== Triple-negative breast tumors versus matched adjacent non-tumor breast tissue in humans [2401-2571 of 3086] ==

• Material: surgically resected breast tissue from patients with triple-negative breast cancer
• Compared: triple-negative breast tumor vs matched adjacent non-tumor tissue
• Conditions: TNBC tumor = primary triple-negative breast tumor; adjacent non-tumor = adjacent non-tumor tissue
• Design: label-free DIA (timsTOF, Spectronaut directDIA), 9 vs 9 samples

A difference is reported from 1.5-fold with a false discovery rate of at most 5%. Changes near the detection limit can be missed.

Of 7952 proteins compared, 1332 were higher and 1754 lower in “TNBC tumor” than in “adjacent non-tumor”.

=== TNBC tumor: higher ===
B3KMQ6 (cDNA FLJ12172 fis, clone MAMMA1000684, highly similar to Opioid growth factor receptor): 1.6x, 8/9 agree; PTBP1 (Polypyrimidine tract-binding protein 1) [P26599]: 1.6x, 9/9 agree; GOPC (Golgi-associated PDZ and coiled-coil motif-containing protein) [Q9HD26]: 1.6x, 8/9 agree; ARMCX3 (Armadillo repeat-containing X-linked protein 3) [Q9UH62]: 1.6x, 9/9 agree; TXNDC17 (Thioredoxin domain-containing protein 17) [Q9BRA2]: 1.6x, 9/9 agree; NELFB (Negative elongation factor B) [Q8WX92]: 1.6x, 8/9 agree; ABAT (4-aminobutyrate aminotransferase, mitochondrial) [P80404]: 1.5x, 7/8 agree; MRPS16 (Small ribosomal subunit protein bS16m) [Q9Y3D3]: 1.5x, 8/9 agree; RIPK2 (Receptor-interacting serine/threonine-protein kinase 2) [O43353]: 1.5x, 7/7 agree; UBQLN4 (Ubiquilin-4) [Q9NRR5]: 1.5x, 9/9 agree; SMARCB1 (SWI/SNF-related matrix-associated actin-dependent regulator of chromatin subfamily B member 1) [Q12824]: 1.5x, 9/9 agree; ARF5 (ADP-ribosylation factor 5) [P84085]: 1.5x, 9/9 agree; DPH2 (2-(3-amino-3-carboxypropyl)histidine synthase subunit 2) [Q9BQC3]: 1.5x, 9/9 agree; PRPF3 (U4/U6 small nuclear ribonucleoprotein Prp3) [O43395]: 1.5x, 6/6 agree; NMD3 (60S ribosomal export protein NMD3) [Q96D46]: 1.5x, 9/9 agree.
VPS4B (Vacuolar protein sorting-associated protein 4B) [O75351]: 1.5x, 9/9 agree; NDUFB7 (NADH dehydrogenase [ubiquinone] 1 beta subcomplex subunit 7) [P17568]: 1.5x, 7/9 agree; XPO1 (Exportin-1) [O14980]: 1.5x, 9/9 agree; ACTB (Actin beta) [A0A2R8Y793]: 1.5x, 8/9 agree; MRPL44 (Large ribosomal subunit protein mL44) [Q9H9J2]: 1.5x, 9/9 agree; DARS1 (Aspartate--tRNA ligase, cytoplasmic) [P14868]: 1.5x, 9/9 agree; NCBP2 (Nuclear cap-binding protein subunit 2) [P52298]: 1.5x, 7/8 agree; LMAN2 (Vesicular integral-membrane protein VIP36) [Q12907]: 1.5x, 8/9 agree; DDX23 (Probable ATP-dependent RNA helicase DDX23) [Q9BUQ8]: 1.5x, 9/9 agree; ECPAS (Proteasome adapter and scaffold protein ECM29) [Q5VYK3]: 1.5x, 9/9 agree; FAM136A (Protein FAM136A) [Q96C01]: 1.5x, 8/9 agree; PPIL2 (RING-type E3 ubiquitin-protein ligase PPIL2) [Q13356]: 1.5x, 7/7 agree; CELF1 (CUGBP Elav-like family member 1) [Q92879]: 1.5x, 7/7 agree; SLC25A22 (Mitochondrial glutamate carrier 1) [Q9H936]: 1.5x, 9/9 agree; NUDCD1 (NudC domain-containing protein 1) [Q96RS6]: 1.5x, 9/9 agree.
DIAPH1 (Protein diaphanous homolog 1) [O60610]: 1.5x, 9/9 agree; CIAO1 (Probable cytosolic iron-sulfur protein assembly protein CIAO1) [O76071]: 1.5x, 9/9 agree; PDCL3 (Phosducin-like protein 3) [Q9H2J4]: 1.5x, 9/9 agree; KDM1B (Lysine-specific histone demethylase 2) [Q8NB78]: 1.5x, 6/6 agree; ACTBL2 (Beta-actin-like protein 2) [Q562R1]: 1.5x, 7/9 agree; LUC7L2 (Luc7-like protein) [A0A0A6YYJ8]: 1.5x, 9/9 agree; VPS50 (Syndetin) [Q96JG6]: 1.5x, 8/9 agree; HCLS1 (Hematopoietic lineage cell-specific protein) [P14317]: 1.5x, 9/9 agree; DPCD (Protein DPCD) [Q9BVM2]: 1.5x, 9/9 agree; DNMT1 (DNA (cytosine-5)-methyltransferase 1) [P26358]: 1.5x, 9/9 agree; TBC1D22A (TBC1 domain family member 22A) [Q8WUA7]: 1.5x, 9/9 agree; NACA (Nascent polypeptide-associated complex subunit alpha, muscle-specific form) [E9PAV3]: 1.5x, 9/9 agree; ARL3 (ADP-ribosylation factor-like protein 3) [P36405]: 1.5x, 9/9 agree; GFM2 (Ribosome-releasing factor 2, mitochondrial) [Q969S9]: 1.5x, 6/7 agree; HNRNPR (Heterogeneous nuclear ribonucleoprotein R) [O43390]: 1.5x, 9/9 agree.
EFHD2 (EF-hand domain-containing protein D2) [Q96C19]: 1.5x, 9/9 agree; HSPA4 (Heat shock 70 kDa protein 4) [P34932]: 1.5x, 8/9 agree; ITGAV (Integrin alpha-V) [A5YM53]: 1.5x, 9/9 agree; PPIH (Peptidyl-prolyl cis-trans isomerase H) [O43447]: 1.5x, 8/8 agree; CTNND1 (Catenin delta-1) [O60716]: 1.5x, 9/9 agree; TMEM205 (Transmembrane protein 205) [Q6UW68]: 1.5x, 7/9 agree; SMG1 (Serine/threonine-protein kinase SMG1) [Q96Q15]: 1.5x, 6/6 agree; ZNRD2 (Protein ZNRD2) [O60232]: 1.5x, 8/9 agree; U2SURP (U2 snRNP-associated SURP motif-containing protein) [O15042]: 1.5x, 9/9 agree; RPL9 (Large ribosomal subunit protein uL6) [P32969]: 1.5x, 9/9 agree; RO60 (RNA-binding protein RO60) [P10155]: 1.5x, 9/9 agree; PAK2 (Serine/threonine-protein kinase PAK 2) [Q13177]: 1.5x, 9/9 agree; MRPS33 (Small ribosomal subunit protein mS33) [Q9Y291]: 1.5x, 8/8 agree; RPL19 (Large ribosomal subunit protein eL19) [P84098]: 1.5x, 8/9 agree; FKBP14 (Peptidyl-prolyl cis-trans isomerase FKBP14) [Q9NWM8]: 1.5x, 7/8 agree.
APOBR (Apolipoprotein B receptor) [Q0VD83]: 1.5x, 7/7 agree; APRT (Adenine phosphoribosyltransferase) [P07741]: 1.5x, 7/9 agree; TMEM126A (Transmembrane protein 126A) [Q9H061]: 1.5x, 8/9 agree; GART (Trifunctional purine biosynthetic protein adenosine-3) [P22102]: 1.5x, 9/9 agree; CHAMP1 (Chromosome alignment-maintaining phosphoprotein 1) [Q96JM3]: 1.5x, 7/8 agree; MICAL1 ([F-actin]-monooxygenase MICAL1) [Q8TDZ2]: 1.5x, 7/9 agree; HYPK (Huntingtin-interacting protein K) [Q9NX55]: 1.5x, 7/9 agree; A8K6A2 (cDNA FLJ77317, highly similar to Homo sapiens retinoblastoma binding protein 7 (RBBP7), mRNA): 1.5x, 9/9 agree; USP10 (Ubiquitin carboxyl-terminal hydrolase 10) [Q14694]: 1.5x, 9/9 agree; LAP3 (Cytosol aminopeptidase) [P28838]: 1.5x, 8/9 agree; EWSR1 (RNA-binding protein EWS) [Q01844]: 1.5x, 8/9 agree; RRM1 (Ribonucleoside-diphosphate reductase large subunit) [P23921]: 1.5x, 6/7 agree; DDX42 (ATP-dependent RNA helicase DDX42) [Q86XP3]: 1.5x, 9/9 agree; RPS27L (Ribosomal protein eS27-like) [Q71UM5]: 1.5x, 9/9 agree; BTAF1 (TATA-binding protein-associated factor 172) [O14981]: 1.5x, 6/7 agree.
MPG (DNA-3-methyladenine glycosylase) [P29372]: 1.5x, 8/9 agree; GOLM2 (Protein GOLM2) [Q6P4E1]: 1.5x, 8/9 agree; FOCAD (Focadhesin) [Q5VW36]: 1.5x, 9/9 agree; EIF4A3 (Eukaryotic initiation factor 4A-III) [P38919]: 1.5x, 9/9 agree; UPF1 (Regulator of nonsense transcripts 1) [Q92900]: 1.5x, 9/9 agree; H2BC20P/H2BC19P (Putative histone H2B type 2-C) [Q6DN03]: 1.5x, 7/9 agree; GRK2 (Beta-adrenergic receptor kinase 1) [P25098]: 1.5x, 9/9 agree; MAGOHB (Protein mago nashi homolog 2) [Q96A72]: 1.5x, 9/9 agree; PTRH2 (Peptidyl-tRNA hydrolase 2, mitochondrial) [Q9Y3E5]: 1.5x, 8/9 agree; OLA1 (Obg-like ATPase 1) [Q9NTK5]: 1.5x, 9/9 agree; STT3A (Dolichyl-diphosphooligosaccharide--protein glycosyltransferase subunit STT3A) [P46977]: 1.5x, 9/9 agree.

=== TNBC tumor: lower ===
DPYSL4 (Dihydropyrimidinase-related protein 4) [O14531]: 2.4x, 9/9 agree; A0A7S5BZT2 (IGH c1317_heavy_IGHV3-73_IGHD6-25_IGHJ5): 2.4x, 8/9 agree; PLSCR1 (Phospholipid scramblase 1) [O15162]: 2.4x, 8/9 agree; PYROXD2 (Pyridine nucleotide-disulfide oxidoreductase domain-containing protein 2) [Q8N2H3]: 2.4x, 8/8 agree; ATP2B2 (Plasma membrane calcium-transporting ATPase 2) [Q01814]: 2.4x, 4/5 agree; A0A5C2GGF5 (IGL c499_light_IGKV1-5_IGKJ2): 2.4x, 9/9 agree; PRF1 (Perforin-1) [P14222]: 2.4x, 4/4 agree; COQ7 (5-demethoxyubiquinone hydroxylase, mitochondrial) [Q49A71]: 2.4x, 9/9 agree; CD151 (CD151 antigen) [P48509]: 2.4x, 8/9 agree; DDAH2 (Putative hydrolase DDAH2) [O95865]: 2.4x, 9/9 agree; LAMB1 (Laminin subunit beta-1) [P07942]: 2.4x, 8/9 agree; EPHA2 (Ephrin type-A receptor 2) [P29317]: 2.4x, 9/9 agree; TMEM256 (Transmembrane protein 256) [Q8N2U0]: 2.4x, 8/9 agree; PALMD (Palmdelphin) [Q9NP74]: 2.4x, 8/9 agree; LZTS1 (Leucine zipper putative tumor suppressor 1) [Q9Y250]: 2.4x, 7/7 agree; C2CD2 (C2 domain-containing protein 2) [Q9Y426]: 2.4x, 8/9 agree; SHMT1 (Serine hydroxymethyltransferase, cytosolic) [P34896]: 2.4x, 9/9 agree; MPP1 (55 kDa erythrocyte membrane protein) [Q00013]: 2.4x, 9/9 agree; FGF2 (Fibroblast growth factor 2) [P09038]: 2.4x, 9/9 agree; PTPN7 (Tyrosine-protein phosphatase non-receptor type 7) [P35236]: 2.4x, 7/7 agree; TLN2 (Talin-2) [Q9Y4G6]: 2.4x, 9/9 agree; ABLIM1 (Actin-binding LIM protein 1) [O14639]: 2.4x, 9/9 agree; HFE (HFE) [A0AAQ5BHK7]: 2.4x, 8/9 agree; INPP5A (Inositol polyphosphate-5-phosphatase A) [Q14642]: 2.4x, 9/9 agree; SYNPO2 (Synaptopodin-2) [Q9UMS6]: 2.4x, 9/9 agree.
B4GAT1 (Beta-1,4-glucuronyltransferase 1) [O43505]: 2.4x, 5/5 agree; COL6A3 (Collagen alpha-3(VI) chain) [P12111]: 2.4x, 9/9 agree; SH3D19 (SH3 domain-containing protein 19) [Q5HYK7]: 2.4x, 9/9 agree; WIPI2 (WD repeat domain phosphoinositide-interacting protein 2) [Q9Y4P8]: 2.3x, 7/7 agree; KIAA0930 (Uncharacterized protein KIAA0930) [Q6ICG6]: 2.3x, 8/9 agree; C1QB (Complement C1q subcomponent subunit B) [P02746]: 2.3x, 9/9 agree; MOCS1 (Molybdenum cofactor biosynthesis protein 1) [Q9NZB8]: 2.3x, 9/9 agree; ACE (Angiotensin-converting enzyme) [P12821]: 2.3x, 8/9 agree; FMO3 (Flavin-containing monooxygenase 3) [P31513]: 2.3x, 8/8 agree; QPCT (Glutaminyl-peptide cyclotransferase) [Q16769]: 2.3x, 6/6 agree; KANK2 (KN motif and ankyrin repeat domain-containing protein 2) [Q63ZY3]: 2.3x, 9/9 agree; IL1RAP (Interleukin-1 receptor accessory protein) [Q9NPH3]: 2.3x, 9/9 agree; SBSPON (Somatomedin-B and thrombospondin type-1 domain-containing protein) [Q8IVN8]: 2.3x, 7/7 agree; GGT7 (Glutathione hydrolase 7) [Q9UJ14]: 2.3x, 7/8 agree; FCGR2B (Low affinity immunoglobulin gamma Fc region receptor II-b) [P31994]: 2.3x, 7/9 agree; DDHD2 (Triacylglycerol hydrolase DDHD2) [O94830]: 2.3x, 8/9 agree; HGFAC (Hepatocyte growth factor activator serine protease) [Q04756]: 2.3x, 9/9 agree; ACOX2 (Peroxisomal acyl-coenzyme A oxidase 2) [Q99424]: 2.3x, 6/8 agree; CCL18 (C-C motif chemokine 18) [P55774]: 2.3x, 6/7 agree; MGP (Matrix Gla protein) [P08493]: 2.3x, 9/9 agree; SARDH (Sarcosine dehydrogenase, mitochondrial) [Q9UL12]: 2.3x, 6/8 agree; CCN5 (CCN family member 5) [O76076]: 2.3x, 8/9 agree; MMP15 (Matrix metalloproteinase-15) [P51511]: 2.3x, 4/4 agree; LAMC2 (Laminin subunit gamma-2) [Q13753]: 2.3x, 9/9 agree; XDH (Xanthine dehydrogenase/oxidase) [P47989]: 2.3x, 6/7 agree.
A0A5C2FXG0 (IGL c1532_light_IGLV1-51_IGLJ2): 2.3x, 7/8 agree; C1QC (Complement C1q subcomponent subunit C) [P02747]: 2.3x, 9/9 agree; UBAC1 (Ubiquitin-associated domain-containing protein 1) [Q9BSL1]: 2.3x, 9/9 agree; C8A (Complement component C8 alpha chain) [P07357]: 2.3x, 9/9 agree; RGN (Regucalcin) [Q15493]: 2.3x, 7/8 agree; ATP11C (Phospholipid-transporting ATPase IG) [Q8NB49]: 2.3x, 9/9 agree; TLR3 (Toll-like receptor 3) [O15455]: 2.3x, 8/8 agree; DPT (Dermatopontin) [Q07507]: 2.3x, 8/9 agree; A0A7T0PYP4 (Immunglobulin heavy chain variable region): 2.3x, 9/9 agree; CLDN8 (Claudin-8) [P56748]: 2.3x, 4/4 agree; EPB41L2 (Erythrocyte membrane protein band 4.1 like 2) [A0A994J5B1]: 2.3x, 9/9 agree; RNF123 (E3 ubiquitin-protein ligase RNF123) [Q5XPI4]: 2.3x, 9/9 agree; RHBDD3 (Rhomboid domain-containing protein 3) [Q9Y3P4]: 2.3x, 7/7 agree; RND3 (Rho-related GTP-binding protein RhoE) [P61587]: 2.3x, 7/7 agree; PHLDA3 (Pleckstrin homology-like domain family A member 3) [Q9Y5J5]: 2.3x, 7/8 agree; PRKACB (cAMP-dependent protein kinase) [A0A087WVC4]: 2.2x, 9/9 agree; CYTH4 (Cytohesin-4) [Q9UIA0]: 2.2x, 4/4 agree; IGF2 (Insulin-like growth factor 2) [P01344]: 2.2x, 9/9 agree; RMDN2 (Regulator of microtubule dynamics protein 2) [Q96LZ7]: 2.2x, 9/9 agree; B4E1Z4 (Complement C2): 2.2x, 9/9 agree; RAP2A (Ras-related protein Rap-2a) [P10114]: 2.2x, 9/9 agree; FAT4 (Protocadherin Fat 4) [Q6V0I7]: 2.2x, 5/5 agree; CST3 (Cystatin-C) [P01034]: 2.2x, 9/9 agree; CROCC (Rootletin) [Q5TZA2]: 2.2x, 9/9 agree; A0A5C2FZM5 (IGL c625_light_IGKV3-11_IGKJ4): 2.2x, 9/9 agree.
A0A7S5C4A8 (IGH c2839_heavy_IGHV4-59B_IGHD3-10_IGHJ5): 2.2x, 4/4 agree; A0A7S5BYA9 (IGH c1147_heavy_IGHV3-7_IGHD2-2_IGHJ3): 2.2x, 4/4 agree; FERMT2 (Fermitin family homolog 2) [Q96AC1]: 2.2x, 9/9 agree; ALDH3A2 (Aldehyde dehydrogenase family 3 member A2) [P51648]: 2.2x, 9/9 agree; A0A7S5EWT1 (IGH c2462_heavy_IGHV3-23_IGHD6-19_IGHJ6): 2.2x, 6/7 agree; EPS8 (Epidermal growth factor receptor kinase substrate 8) [Q12929]: 2.2x, 9/9 agree; ZBTB20 (Zinc finger and BTB domain-containing protein 20) [Q9HC78]: 2.2x, 7/9 agree; CR1 (Complement receptor type 1) [P17927]: 2.2x, 4/4 agree; DCUN1D3 (DCN1-like protein 3) [Q8IWE4]: 2.2x, 9/9 agree; EPDR1 (Mammalian ependymin-related protein 1) [Q9UM22]: 2.2x, 9/9 agree.